== ylxM (UPF0122 protein YlxM), Bacillus subtilis [P37104] ==

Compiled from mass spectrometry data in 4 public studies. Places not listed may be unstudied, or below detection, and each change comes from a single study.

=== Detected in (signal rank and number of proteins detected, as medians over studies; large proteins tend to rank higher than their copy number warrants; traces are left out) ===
- cultured cells	#690 of 1500 (2 studies, 650 to 730)
- pellicle biofilm	#1400 of 2500 (1 study)

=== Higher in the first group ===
- Bacillus subtilis PY79 wild-type cells; 3% ethanol (60 min) vs untreated: 1.6-fold (n=3)
- Bacillus subtilis PY79 cells with clean deletion of rsbRA-rsbS and all other stressosome components; 3% ethanol (60 min) vs untreated, in stressosome deletion strain: 1.8-fold (n=3)
- Bacillus subtilis PY79 cells with stop codons in rsbRA and rsbS and deletion of other stressosome components; 3% ethanol (60 min) vs untreated, in rsbRA/rsbS stop-codon strain: 2.3-fold (n=3)